## Proteome of extracellular vesicles released by Lacticaseibacillus paracasei ATCC 334

Extracellular vesicles were purified from cell-free culture supernatants of the lactic acid bacterium Lacticaseibacillus paracasei ATCC 334. Vesicles from separate cultures were pooled, digested in a gel plug and analysed without labels. The study looked for vesicle surface proteins that could anchor antibacterial enzymes, such as endolysins that break down the cell walls of pathogens like Staphylococcus aureus.

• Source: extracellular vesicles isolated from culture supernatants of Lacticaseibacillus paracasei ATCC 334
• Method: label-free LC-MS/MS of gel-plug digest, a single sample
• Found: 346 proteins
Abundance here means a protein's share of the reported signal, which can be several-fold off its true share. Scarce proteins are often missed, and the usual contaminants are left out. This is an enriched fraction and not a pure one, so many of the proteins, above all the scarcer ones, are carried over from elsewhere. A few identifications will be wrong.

| gene | protein id | protein name | abundance (ppm) |
| --- | --- | --- | --- |
| eno | Q03AK4 | Enolase | 220000 |
| LSEI_1681 | Q038B8 | 6-phosphogluconate dehydrogenase, decarboxylating | 110000 |
| LSEI_0967 | Q03AK7 | Glyceraldehyde-3-phosphate dehydrogenase | 84000 |
| ldh | Q034V0 | L-lactate dehydrogenase | 67000 |
| LSEI_0397 | Q03C19 | Uncharacterized NAD(FAD)-dependent dehydrogenase | 62000 |
| LSEI_0010 | Q03D46 | Single-stranded DNA-binding protein | 53000 |
| LSEI_2329 | Q035P9 | Aminopeptidase | 52000 |
| pgi | Q03A55 | Glucose-6-phosphate isomerase | 46000 |
| LSEI_1381 | Q039G3 | DNA-binding protein HU | 31000 |
| pgk | Q03AK6 | Phosphoglycerate kinase | 27000 |
| LSEI_1379 | Q039G5 | SSU ribosomal protein S1P | 25000 |
| lacD | Q034Q4 | Tagatose 1,6-diphosphate aldolase | 15000 |
| LSEI_0432 | Q03BY4 | Fructose-bisphosphate aldolase | 13000 |
| LSEI_1810 | Q037P2 | Dipeptidyl aminopeptidase/acylaminoacyl-peptidase | 12000 |
| LSEI_0949 | Q03AM4 | Alpha-phosphoglucomutase | 10000 |
| LSEI_2638 | Q034L5 | Aryl-alcohol dehydrogenase related enzyme | 10000 |
| LSEI_2278 | Q035V0 | NAD-dependent aldehyde dehydrogenase | 9300 |
| LSEI_0948 | Q03AM5 | Thioredoxin reductase | 8900 |
| deoD | Q03CD2 | Purine nucleoside phosphorylase DeoD-type | 7700 |
| LSEI_2627 | Q034M5 | Glutathione reductase | 7000 |
| LSEI_1075 | Q03AA3 | Predicted dehydrogenase related protein | 6900 |
| purA | Q03CT6 | Adenylosuccinate synthetase | 6300 |
| LSEI_0174 | Q03CN5 | Probable phosphoketolase | 6200 |
| zwf | Q03B08 | Glucose-6-phosphate 1-dehydrogenase | 5300 |
| alr | Q034T9 | Alanine racemase | 4500 |
| galK | Q03BB8 | Galactokinase | 4100 |
| LSEI_1486 | Q038W0 | Aminotransferase | 3600 |
| LSEI_0470 | Q03BV1 | Aminopeptidase | 3400 |
| fhs | Q038Y4 | Formate--tetrahydrofolate ligase | 3300 |
| LSEI_2015 | Q036V2 | Glucose-1-phosphate thymidylyltransferase | 3000 |
| LSEI_1114 | Q03A67 | Cold-shock DNA-binding protein family | 2900 |
| pepX | Q038E8 | Xaa-Pro dipeptidyl-peptidase | 2700 |
| atpD | Q03A18 | ATP synthase subunit beta | 2600 |
| LSEI_2014 | Q036V3 | dTDP-4-dehydrorhamnose 3,5-epimerase | 2500 |
| LSEI_0281 | Q03CD1 | Cell wall-associated hydrolase | 2500 |
| LSEI_2766 | Q033Z2 | Nicotinate phosphoribosyltransferase | 2400 |
| LSEI_0914 | Q03AQ9 | Putative tRNA (cytidine(34)-2'-O)-methyltransferase | 2400 |
| atpA | Q03A20 | ATP synthase subunit alpha | 2400 |
| ddl | Q03CR5 | D-alanine--D-alanine ligase | 2200 |
| metE | Q03BF5 | 5-methyltetrahydropteroyltriglutamate--homocysteine methyltransferase | 2100 |
| LSEI_0002 | Q03D54 | Beta sliding clamp | 2100 |
| LSEI_0809 | Q03AX7 | Catabolite control protein A | 2000 |
| LSEI_1142 | Q03A40 | Dipeptidase | 2000 |
| clpP | Q03AL0 | ATP-dependent Clp protease proteolytic subunit | 1900 |
| LSEI_0755 | Q03B31 | Transcriptional regulator | 1500 |
| LSEI_2214 | Q036B1 | Transcriptional regulator, xre family | 1500 |
| LSEI_0651 | Q03BD0 | UPF0145 protein LSEI_0651 | 1300 |
| LSEI_0703 | Q03B79 | ABC-type uncharacterized transport system, periplasmic component | 1200 |
| LSEI_0145 | Q03CR3 | (R)-2-hydroxyisocaproate dehydrogenase | 1100 |
| proC | Q037P3 | Pyrroline-5-carboxylate reductase | 1100 |
| LSEI_2186 | Q036D9 | Dipeptidase | 1100 |
| LSEI_0480 | Q03BU1 | Cysteine synthase | 1000 |
| LSEI_0988 | Q03AI8 | Carbohydrate ABC transporter substrate-binding protein, CUT1 family | 1000 |
| LSEI_2884 | Q033N0 | Esterase/lipase | 1000 |
| LSEI_0228 | Q03CI1 | Gluconate kinase, FGGY family | 980 |
| LSEI_2802 | Q033V6 | Trypsin-like serine protease with PDZ domain | 930 |
| LSEI_1385 | Q039F9 | Uncharacterized protein | 910 |
| LSEI_1308 | Q039N3 | Dihydrolipoyl dehydrogenase | 890 |
| LSEI_2314 | Q035R4 | Predicted dehydrogenase related protein | 840 |
| LSEI_2339 | Q035N9 | L-lactate dehydrogenase (FMN-dependent) related alpha-hydroxy acid dehydrogenase | 780 |
| LSEI_0735 | Q03B50 | Uncharacterized protein | 770 |
| LSEI_0636 | Q03BE5 | Cold-shock DNA-binding protein family | 710 |
| LSEI_1659 | Q038E0 | Glucokinase | 710 |
| LSEI_2409 | Q035H5 | NADH:flavin oxidoreductase, Old Yellow Enzyme family | 690 |
| LSEI_1469 | Q038X5 | Ribonucleoside-diphosphate reductase | 680 |
| metG | Q034P8 | Methionine--tRNA ligase | 680 |
| LSEI_1820 | Q037N4 | Phosphoenolpyruvate carboxykinase (ATP) | 610 |
| gpmA | Q036I8 | 2,3-bisphosphoglycerate-dependent phosphoglycerate mutase | 590 |
| thyA | Q039F7 | Thymidylate synthase | 540 |
| LSEI_0897 | Q03AS5 | UPF0210 protein LSEI_0897 | 510 |
| LSEI_1135 | Q03A46 | Predicted dehydrogenase related protein | 500 |
| LSEI_0412 | Q03C04 | Penicillin amidase, Cysteine peptidase, MEROPS family C59 | 470 |
| LSEI_2906 | Q033K8 | Predicted RNA-binding protein | 460 |
| LSEI_0758 | Q03B28 | Aldo/keto reductase related enzyme | 450 |
| LSEI_1857 | Q037K6 | Citrate lyase alpha chain | 450 |
| LSEI_0982 | Q03AJ3 | Maltose phosphorylase | 430 |
| LSEI_1472 | Q038X2 | Oligopeptidase O2, Metallo peptidase, MEROPS family M13 | 400 |
| LSEI_2459 | Q035C7 | Extracellular protein | 360 |
| groES | Q035Y8 | Co-chaperonin GroES | 360 |
| LSEI_0559 | Q03BL5 | Phosphotransferase system, mannose/fructose-specific component IIA | 350 |
| LSEI_0865 | Q03AV0 | Aminotransferase | 350 |
| LSEI_0814 | Q03AX2 | Glycerophosphoryl diester phosphodiesterase | 290 |
| LSEI_2849 | Q033R3 | Amino acid ABC transporter substrate-binding protein, PAAT family / amino acid ABC transporter membrane protein, PAAT family | 280 |
| atpG | Q03A19 | ATP synthase gamma chain | 270 |
| LSEI_0033 | Q03D23 | Dipeptidase | 270 |
| LSEI_0405 | Q03C11 | Phosphotransferase system, mannose/fructose-specific component IIA | 260 |
| LSEI_1414 | Q039D0 | Pyrophosphate phospho-hydrolase | 260 |
| LSEI_2408 | Q035H6 | Oxidoreductase | 250 |
| LSEI_2445 | Q035E1 | ABC-type phosphate/phosphonate transport system, periplasmic component | 250 |
| rpmF | Q039I6 | Large ribosomal subunit protein bL32 | 240 |
| truB | Q038M8 | tRNA pseudouridine synthase B | 230 |
| LSEI_2533 | Q034W6 | tRNA-dihydrouridine synthase | 220 |
| mrnC | Q035S1 | Mini-ribonuclease 3 | 220 |
| LSEI_1306 | Q039N5 | Acetoin dehydrogenase complex, E1 component, beta subunit | 220 |
| ackA | Q03CP2 | Acetate kinase | 210 |
| LSEI_0665 | Q03BB7 | UDP-glucose 4-epimerase | 200 |
| rnr | Q03AJ8 | Ribonuclease R | 200 |
| LSEI_0440 | Q03BX7 | Predicted metal-dependent hydrolase of the TIM-barrel fold | 190 |
| gpsA | Q03AM6 | Glycerol-3-phosphate dehydrogenase [NAD(P)+] | 180 |
| LSEI_0626 | Q03BF4 | ABC-type multidrug transport system, ATPase and permease component | 180 |
| LSEI_1759 | Q037U1 | Phosphoenolpyruvate-protein phosphotransferase | 180 |
| LSEI_0008 | Q03D48 | Single-stranded DNA-binding protein | 180 |
| LSEI_2827 | Q033T2 | PTS system D-glucose-specific IID component, Man family | 170 |
| LSEI_1736 | Q037W4 | Metal-dependent hydrolase of the beta-lactamase superfamily III | 170 |
| nfo | Q038S4 | Probable endonuclease 4 | 170 |
| LSEI_1132 | Q03A49 | DNA-entry nuclease | 170 |
| LSEI_0564 | Q03BL0 | Beta-fructosidase (Levanase/invertase) | 170 |
| LSEI_0886 | Q03AT5 | Pseudouridine synthase | 160 |
| rplL | Q035V6 | Large ribosomal subunit protein bL12 | 160 |
| mraZ | Q039S3 | Transcriptional regulator MraZ | 150 |
| rpmA | Q038F4 | 50S ribosomal protein L27 | 150 |
| LSEI_2180 | Q036E5 | Glucose 1-dehydrogenase | 150 |
| LSEI_1673 | Q038C6 | Predicted transcriptional regulator | 150 |
| LSEI_1065 | Q03AB3 | Neutral endopeptidase | 150 |
| LSEI_0225 | Q03CI4 | Aldo/keto reductase of diketogulonate reductase family | 150 |
| LSEI_0020 | Q03D36 | Surface antigen | 140 |
| LSEI_2147 | Q036H6 | Universal stress protein UspA related nucleotide-binding protein | 140 |
| LSEI_0772 | Q03B14 | Protein translocase subunit yajC | 130 |
| LSEI_2187 | Q036D8 | Glutathione reductase | 130 |
| LSEI_2297 | Q035T1 | NADH dehydrogenase, FAD-containing subunit | 120 |
| LSEI_0316 | Q03C96 | Transcriptional regulator, MarR family | 120 |
| rpiA | Q034H8 | Ribose-5-phosphate isomerase A | 120 |
| LSEI_2328 | Q035Q0 | Aminopeptidase | 120 |
| LSEI_1177 | Q03A08 | Lipoprotein | 120 |
| LSEI_0289 | Q03CC3 | Carbohydrate ABC transporter substrate-binding protein, CUT1 family | 110 |
| LSEI_1983 | Q036Y1 | Dipeptidase | 110 |
| LSEI_0439 | Q03BX8 | L-glutamine synthetase | 110 |
| rpe | Q038H8 | Ribulose-phosphate 3-epimerase | 100 |
| rpsP | Q038J7 | Small ribosomal subunit protein bS16 | 100 |
| LSEI_2226 | Q036A1 | Cell wall-associated hydrolase | 100 |
| mscL | Q034S0 | Large-conductance mechanosensitive channel | 99 |
| LSEI_1499 | Q038U7 | GTP cyclohydrolase 1 type 2 homolog | 98 |
| dapA | Q03CW3 | 4-hydroxy-tetrahydrodipicolinate synthase | 95 |
| LSEI_1344 | Q039J9 | Amino acid ABC transporter membrane protein, PAAT family / amino acid ABC transporter substrate-binding protein, PAAT family | 92 |
| LSEI_2029 | Q036T8 | Surface antigen | 91 |
| LSEI_1017 | Q03AF9 | YbbR-like protein | 90 |
| LSEI_0247 | Q03CG2 | Transcriptional regulator | 88 |
| LSEI_2605 | Q034P7 | Uracil-xanthine permease | 88 |
| LSEI_2623 | Q034M9 | LemA family protein | 86 |
| truA | Q035B5 | tRNA pseudouridine synthase A | 84 |
| LSEI_1546 | Q038Q1 | DUF1093 domain-containing protein | 80 |
| LSEI_1799 | Q037Q3 | ABC-type uncharacterized transport system, periplasmic component | 79 |
| acpS | Q034T8 | Holo-[acyl-carrier-protein] synthase | 78 |
| LSEI_2160 | Q036G3 | TIGR00266 family protein | 75 |
| kduI | Q034I2 | 4-deoxy-L-threo-5-hexosulose-uronate ketol-isomerase | 74 |
| LSEI_1084 | Q03A95 | Transcriptional regulator, TetR family | 70 |
| LSEI_0701 | Q03B81 | ABC-type uncharacterized transport system, periplasmic component | 69 |
| LSEI_2614 | Q034N8 | Predicted secreted protein | 67 |
| LSEI_2050 | Q036R7 | Transcriptional regulator | 66 |
| mltG | Q038C9 | Endolytic murein transglycosylase | 65 |
| LSEI_0438 | Q03BX9 | Predicted glutamine amidotransferase | 64 |
| LSEI_0231 | Q03CH8 | Lipid A core-O-antigen ligase | 63 |
| LSEI_1347 | Q039J6 | Uncharacterized protein | 61 |
| LSEI_0936 | Q03AN7 | Phosphate-binding protein | 60 |
| coaD | Q039M3 | Phosphopantetheine adenylyltransferase | 60 |
| LSEI_0889 | Q03AT2 | NUDIX family hydrolase | 60 |
| LSEI_0254 | Q03CF5 | Signal peptidase I | 57 |
| LSEI_2157 | Q036G6 | Aminotransferase | 57 |
| LSEI_2327 | Q035Q1 | Predicted membrane protein | 55 |
| LSEI_2850 | Q033R2 | Amino acid ABC transporter membrane protein, PAAT family / amino acid ABC transporter substrate-binding protein, PAAT family | 53 |
| LSEI_2840 | Q033S2 | Carbohydrate ABC transporter substrate-binding protein, CUT1 family | 51 |
| LSEI_2801 | Q033V7 | Fe-S_biosyn domain-containing protein | 50 |
| LSEI_2861 | Q033Q1 | Acetyltransferase | 49 |
| secY | Q035A3 | Protein translocase subunit SecY | 49 |
| LSEI_0894 | Q03AS8 | Bifunctional PLP-dependent enzyme with beta-cystathionase and maltose regulon repressor activities | 49 |
| LSEI_0421 | Q03BZ5 | Dihydroxyacetone kinase DhaK subunit | 48 |
| LSEI_0187 | Q03CM2 | Uncharacterized protein | 46 |
| LSEI_0562 | Q03BL2 | PTS system IID component, Man family | 41 |
| LSEI_1289 | Q039Q0 | Cysteine desulfurase | 41 |
| LSEI_1475 | Q038W9 | D-3-phosphoglycerate dehydrogenase | 41 |
| LSEI_1609 | Q038I9 | ABC-type dipeptide/oligopeptide/nickel transport system, permease component | 40 |
| LSEI_1182 | Q03A03 | Cysteine desulfurase | 38 |
| LSEI_1481 | Q038W4 | DD-transpeptidase | 37 |
| LSEI_0868 | Q03AU7 | Phosphoglycerol transferase related protein, alkaline phosphatase superfamily | 36 |
| prsA | Q037X7 | Foldase protein PrsA | 35 |
| rpsT | Q039L4 | Small ribosomal subunit protein bS20 | 35 |
| LSEI_2587 | Q034R4 | Pur operon repressor | 34 |
| LSEI_0249 | Q03CG0 | Cell wall-associated hydrolase | 34 |
| LSEI_2735 | Q034C3 | 3-hexulose-6-phosphate synthase | 33 |
| LSEI_0198 | Q03CL1 | Pyridoxine 5'-phosphate oxidase V related favin-nucleotide-binding protein | 33 |
| LSEI_2545 | Q034V4 | Ribosome-associated heat shock protein implicated in the recycling of the 50S subunit (S4 paralog) | 32 |
| LSEI_2711 | Q034E6 | 2-dehydro-3-deoxyphosphooctonate aldolase | 32 |
| LSEI_0216 | Q03CJ3 | Uncharacterized membrane-bound protein conserved in bacteria | 31 |
| apt | Q038P1 | Adenine phosphoribosyltransferase | 31 |
| LSEI_0991 | Q03AI5 | Carbohydrate ABC transporter ATP-binding protein, CUT1 family | 30 |
| LSEI_1073 | Q03AA5 | YxeA family protein | 29 |
| rpmB | Q038I0 | Large ribosomal subunit protein bL28 | 29 |
| LSEI_0807 | Q03AX9 | Small molecule binding protein, 3H domain | 27 |
| LSEI_2648 | Q034K5 | HTH containing DNA-binding domain and MocR-like aminotransferase | 25 |
| LSEI_0603 | Q03BH5 | FliK family flagellar hook-length control protein | 25 |
| LSEI_0310 | Q03CA2 | Ribose-binding protein | 25 |
| LSEI_2558 | Q034U1 | mRNA interferase | 25 |
| LSEI_0806 | Q03AY0 | Gas vesicle protein | 24 |
| LSEI_1849 | Q037L4 | Ribosomal large subunit pseudouridine synthase D | 24 |
| rplO | Q035A2 | 50S ribosomal protein L15 | 24 |
| LSEI_2296 | Q035T2 | FMN-binding domain-containing protein | 23 |
| LSEI_0921 | Q03AQ2 | CDP-diacylglycerol--glycerol-3-phosphate 3-phosphatidyltransferase | 23 |
| LSEI_0996 | Q03AI0 | Phosphate acetyltransferase | 22 |
| LSEI_0124 | Q03CT4 | Transcriptional regulator, ArsR family | 22 |
| LSEI_0561 | Q03BL3 | Phosphotransferase system, mannose/fructose/N-acetylgalactosamine-specific component IIC | 22 |
| LSEI_1611 | Q038I7 | ABC-type oligopeptide transport system, ATPase component | 22 |
| LSEI_2799 | Q033V9 | Cation transport ATPase | 22 |
| pdhA | Q039N6 | Pyruvate dehydrogenase E1 component subunit alpha | 22 |
| LSEI_2016 | Q036V1 | Lipoprotein | 21 |
| LSEI_1996 | Q036W8 | Amino acid/polyamine/organocation transporter, APC superfamily | 21 |
| LSEI_1608 | Q038J0 | ABC-type oligopeptide transport system, periplasmic component | 20 |
| polA | Q037Z0 | DNA polymerase I | 20 |
| LSEI_2795 | Q033W3 | Uncharacterized protein | 20 |
| dtd | Q038Q9 | D-aminoacyl-tRNA deacylase | 19 |
| rpsU | Q038S6 | Small ribosomal subunit protein bS21 | 19 |
| LSEI_2056 | Q036R3 | Predicted membrane protein | 19 |
| LSEI_0151 | Q03CQ7 | Xanthine/uracil/vitamin C permease | 19 |
| LSEI_1612 | Q038I6 | ABC-type dipeptide/oligopeptide/nickel transport system, ATPase component | 19 |
| LSEI_0813 | Q03AX3 | Peptidase V, Metallo peptidase, MEROPS family M20A | 18 |
| LSEI_0989 | Q03AI7 | Carbohydrate ABC transporter membrane protein 2, CUT1 family | 18 |
| LSEI_1989 | Q036X5 | Phage tail protein | 18 |
| acpP | Q036K4 | Acyl carrier protein | 17 |
| murC | Q037Y8 | UDP-N-acetylmuramate--L-alanine ligase | 16 |
| LSEI_1359 | Q039I5 | BS_ykrK family protein | 16 |
| LSEI_1610 | Q038I8 | ABC-type dipeptide/oligopeptide/nickel transport system, permease component | 16 |
| dltC | Q03AZ0 | D-alanyl carrier protein | 16 |
| LSEI_0153 | Q03CQ5 | Lactoylglutathione lyase related lyase | 16 |
| LSEI_1622 | Q038H6 | Non-specific serine/threonine protein kinase | 15 |
| LSEI_0064 | Q03CZ4 | Periplasmic glycine betaine/choline-binding (Lipo)protein of an ABC-type transport system (Osmoprotectant binding protein) | 15 |
| LSEI_1207 | Q039X9 | ABC-type oligopeptide transport system, periplasmic component | 15 |
| LSEI_2270 | Q035V8 | Lactocepin I, Serine peptidase, MEROPS family S08A | 14 |
| LSEI_1282 | Q039Q7 | Phosphate-binding protein | 14 |
| LSEI_0226 | Q03CI3 | Transcriptional regulator | 14 |
| LSEI_2143 | Q036H9 | Pyruvate oxidase | 13 |
| rplV | Q034Y8 | Large ribosomal subunit protein uL22 | 13 |
| LSEI_2139 | Q036I3 | Sortase (Surface protein transpeptidase) | 13 |
| LSEI_1009 | Q03AG7 | Spermidine/putrescine-binding periplasmic protein | 13 |
| LSEI_0731 | Q03B54 | Lipoprotein | 12 |
| atpE | Q03A23 | ATP synthase subunit c | 12 |
| LSEI_2822 | Q033T7 | Amidase | 12 |
| LSEI_0221 | Q03CI8 | Serine-type D-Ala-D-Ala carboxypeptidase | 12 |
| LSEI_0824 | Q03AW2 | Uncharacterized membrane-associated protein | 12 |
| LSEI_2427 | Q035F9 | ABC-type metal ion transport system, periplasmic component/surface adhesin | 12 |
| LSEI_0920 | Q03AQ3 | Xre-like DNA-binding protein | 12 |
| LSEI_0103 | Q03CV5 | Uncharacterized protein | 11 |
| LSEI_1351 | Q039J2 | Peptidoglycan-N-acetylmuramate O-acetyltransferase | 11 |
| LSEI_1365 | Q039H9 | Pyruvate kinase | 11 |
| LSEI_2286 | Q035U2 | DUF4430 domain-containing protein | 11 |
| potA | Q03AH0 | Spermidine/putrescine import ATP-binding protein PotA | 11 |
| atpF | Q03A22 | ATP synthase subunit b | 10 |
| LSEI_2205 | Q036C0 | Cytochrome bd quinol oxidase subunit 1 apoprotein | 10 |
| LSEI_2607 | Q034P5 | Malate dehydrogenase (NAD) | 9.9 |
| LSEI_1468 | Q038X6 | Ribonucleoside-diphosphate reductase | 9.7 |
| LSEI_2752 | Q034A6 | Transcriptional regulator, PadR family | 9.6 |
| LSEI_0236 | Q03CH3 | Lyzozyme M1 (1,4-beta-N-acetylmuramidase) | 9.5 |
| LSEI_2828 | Q033T1 | PTS system D-glucose-specific IIC component, Man family | 9.1 |
| LSEI_2837 | Q033S4 | Amino acid ABC transporter substrate-binding protein, PAAT family / amino acid ABC transporter membrane protein, PAAT family | 9.1 |
| LSEI_0932 | Q03AP1 | Cell division protein FtsX | 9 |
| LSEI_0148 | Q03CR0 | NADPH:quinone reductase related Zn-dependent oxidoreductase | 8.9 |
| LSEI_1693 | Q038A6 | Lactoylglutathione lyase related lyase | 8.8 |
| LSEI_1600 | Q038J8 | UPF0109 protein LSEI_1600 | 8.8 |
| tpiA | Q03AK5 | Triosephosphate isomerase | 8.5 |
| LSEI_1658 | Q038E1 | Rhodanese-related sulfurtransferase | 8.5 |
| LSEI_2065 | Q036Q4 | ABC-type oligopeptide transport system, periplasmic component | 8.3 |
| LSEI_2506 | Q034Y0 | Alkyl hydroperoxide reductase C | 8 |
| LSEI_0471 | Q03BV0 | Amino acid/polyamine/organocation transporter, APC superfamily | 8 |
| LSEI_0742 | Q03B43 | Thiol peroxidase (Atypical 2-Cys peroxiredoxin) | 7.9 |
| LSEI_0633 | Q03BE7 | Amino acid/polyamine/organocation transporter, APC superfamily | 7.9 |
| LSEI_1288 | Q039Q1 | 5'-methylthioadenosine/S-adenosylhomocysteine nucleosidase | 7.9 |
| LSEI_1191 | Q039Z4 | Universal stress protein | 7.7 |
| fni | Q038V3 | Isopentenyl-diphosphate delta-isomerase | 7.6 |
| LSEI_2021 | Q036U6 | Amino acid ABC transporter substrate-binding protein, PAAT family | 7.5 |
| secE | Q035T7 | Protein translocase subunit SecE | 7.4 |
| LSEI_2816 | Q033U2 | Transcriptional regulator, GntR family | 7.3 |
| LSEI_0240 | Q03CG9 | Capsular biosynthesis protein CpsH | 7.2 |
| LSEI_2136 | Q036I6 | Predicted membrane protein | 7.2 |
| LSEI_1072 | Q03AA6 | Lyzozyme M1 (1,4-beta-N-acetylmuramidase) | 7.1 |
| LSEI_1119 | Q03A62 | 5-(Carboxyamino)imidazole ribonucleotide synthase | 6.9 |
| LSEI_1536 | Q038R1 | N-acetylmuramoyl-L-alanine amidase | 6.9 |
| pyrE | Q038Z5 | Orotate phosphoribosyltransferase | 6.8 |
| LSEI_1458 | Q038Y6 | Pseudouridine synthase | 6.7 |
| LSEI_0419 | Q03BZ7 | Phosphoenolpyruvate--glycerone phosphotransferase | 6.6 |
| LSEI_2055 | Q036R4 | Predicted acyltransferase | 6.6 |
| LSEI_0704 | Q03B78 | ABC-type uncharacterized transport system, permease component | 6.5 |
| LSEI_0725 | Q03B60 | NADPH:quinone reductase related Zn-dependent oxidoreductase | 6.4 |
| LSEI_2767 | Q033Z1 | Amidase | 6.3 |
| LSEI_2417 | Q035G7 | Putative multicopper oxidase | 6.3 |
| LSEI_1687 | Q038B2 | NAD metabolism hydrolase of HD superfamily | 6.3 |
| LSEI_1008 | Q03AG8 | Spermidine/putrescine ABC transporter permease protein | 6.2 |
| LSEI_2631 | Q034M1 | Transcriptional regulator | 6.1 |
| LSEI_2576 | Q034S3 | HD superfamily phosphohydrolase | 5.9 |
| LSEI_2041 | Q036S6 | Branched-chain-amino-acid aminotransferase | 5.8 |
| LSEI_1355 | Q039I8 | Uncharacterized integral membrane protein | 5.7 |
| LSEI_1763 | Q037T7 | DUF1827 family protein | 5.7 |
| LSEI_1773 | Q037S7 | Uncharacterized protein | 5.7 |
| add | Q036B8 | Adenosine deaminase | 5.6 |
| LSEI_1007 | Q03AG9 | Spermidine/putrescine ABC transporter permease protein | 5.2 |
| mntH | Q03D26 | Divalent metal cation transporter MntH | 5.2 |
| LSEI_1841 | Q037M2 | Acetolactate synthase, large subunit | 5.1 |
| deoC | Q03CD4 | Deoxyribose-phosphate aldolase | 5.1 |
| LSEI_0265 | Q03CE7 | Amino acid/amide ABC transporter substrate-binding protein, HAAT family | 5 |
| LSEI_1894 | Q037G9 | Transcriptional regulator, ArsR family | 4.8 |
| LSEI_0061 | Q03CZ7 | Transcriptional regulator, TetR family | 4.8 |
| LSEI_2586 | Q034R5 | Glycopeptide antibiotics resistance protein | 4.7 |
| rbfA | Q038M6 | Ribosome-binding factor A | 4.7 |
| rplR | Q034Z9 | Large ribosomal subunit protein uL18 | 4.6 |
| LSEI_0275 | Q03CD7 | Alpha/beta hydrolase superfamily protein | 4.6 |
| LSEI_0363 | Q03C50 | Pyridoxine 5'-phosphate oxidase V related favin-nucleotide-binding protein | 4.6 |
| LSEI_2130 | Q036J2 | Predicted membrane protein | 4.5 |
| LSEI_2448 | Q035D8 | ABC-type phosphate/phosphonate transport system, permease component | 4.3 |
| LSEI_1580 | Q038L8 | Zinc metalloprotease | 4.1 |
| LSEI_0878 | Q03AU3 | Permease of the major facilitator superfamily | 4 |
| xpt | Q03A64 | Xanthine phosphoribosyltransferase | 3.9 |
| luxS | Q03B21 | S-ribosylhomocysteine lyase | 3.8 |
| LSEI_2848 | Q033R4 | Amino acid ABC transporter ATP-binding protein, PAAT family | 3.8 |
| LSEI_2274 | Q035V4 | Permease of the major facilitator superfamily | 3.8 |
| tuf | Q039K9 | Elongation factor Tu | 3.6 |
| LSEI_2541 | Q034V8 | Hypoxanthine phosphoribosyltransferase | 3.6 |
| LSEI_0756 | Q03B30 | Hydrolase of the alpha/beta superfamily | 3.6 |
| LSEI_1801 | Q037Q1 | Cation transport ATPase | 3.5 |
| LSEI_1190 | Q039Z5 | Transcriptional regulator, xre family | 3.3 |
| LSEI_2022 | Q036U5 | Amino acid ABC transporter ATP-binding protein, PAAT family | 3.1 |
| LSEI_0792 | Q03AZ4 | Thioredoxin | 3.1 |
| LSEI_2061 | Q036Q8 | ABC-type oligopeptide transport system, ATPase component | 2.9 |
| dapB | Q03CW4 | 4-hydroxy-tetrahydrodipicolinate reductase | 2.6 |
| LSEI_1899 | Q037G5 | Fe-S_biosyn domain-containing protein | 2.6 |
| rpmC | Q034Z1 | Large ribosomal subunit protein uL29 | 2.5 |
| LSEI_1824 | Q037N1 | Unchracterized domain and predicted acyltransferase | 2.4 |
| LSEI_1655 | Q038E4 | Cystathionine beta-lyase family protein | 2.4 |
| LSEI_1392 | Q039F2 | DUF2140 family protein | 2.4 |
| LSEI_0455 | Q03BW3 | Uncharacterized protein encoded in toxicity protection region of plasmid R478, contains von Willebrand factor (VWF) domain | 2.4 |
| thrB | Q036H4 | Homoserine kinase | 2.3 |
| LSEI_1256 | Q039T2 | Cell shape-determining protein MreC | 2.2 |
| hisD | Q039B1 | Histidinol dehydrogenase | 2 |
| LSEI_0918 | Q03AQ5 | Predicted Zn-dependent peptidase | 2 |
| LSEI_2813 | Q033U5 | DUF871 domain-containing protein | 1.9 |
| phnC | Q035E0 | Phosphonates import ATP-binding protein PhnC | 1.8 |
| LSEI_1870 | Q037J3 | Transcriptional regulator, PadR family | 1.8 |
| LSEI_1111 | Q03A70 | Cell-wall binding lipoprotein | 1.8 |
| LSEI_0631 | Q03BE9 | PTS system IIB component, Glc family / PTS system IIC component, Glc family / PTS system IIA component, Glc family | 1.7 |
| LSEI_0194 | Q03CL5 | Flavodoxin | 1.7 |
| LSEI_2241 | Q035Y6 | Transcriptional regulator | 1.6 |
| LSEI_0748 | Q03B38 | Nucleoside diphosphate kinase | 1.6 |
| LSEI_1151 | Q03A32 | Predicted ring-cleavage extradiol dioxygenase | 1.5 |
| LSEI_0881 | Q03AU0 | DUF4811 domain-containing protein | 1.3 |
| LSEI_1287 | Q039Q2 | Small membrane protein | 1.2 |
| LSEI_2447 | Q035D9 | ABC-type phosphate/phosphonate transport system, permease component | 1.1 |
| LSEI_2810 | Q033U8 | Amino acid ABC transporter membrane protein, PAAT family / amino acid ABC transporter substrate-binding protein, PAAT family | 1 |
| LSEI_2128 | Q036J4 | zinc_ribbon_2 domain-containing protein | 0.98 |
| LSEI_2829 | Q033T0 | PTS system mannose-specific EIIAB component | 0.74 |
| LSEI_1377 | Q039G7 | LysM domain | 0.44 |

Cytoplasmic enzymes of glycolysis and sugar metabolism lead the list: enolase, glyceraldehyde-3-phosphate dehydrogenase, L-lactate dehydrogenase, phosphoglycerate kinase, glucose-6-phosphate isomerase and 6-phosphogluconate dehydrogenase. Enolase and glyceraldehyde-3-phosphate dehydrogenase are known moonlighting proteins on the surface of lactobacilli, and DNA-binding proteins such as HU and single-stranded DNA-binding protein also rank high. Vesicle preparations from culture supernatants can carry free cytoplasmic proteins from lysed cells, so not every protein here is necessarily vesicle cargo.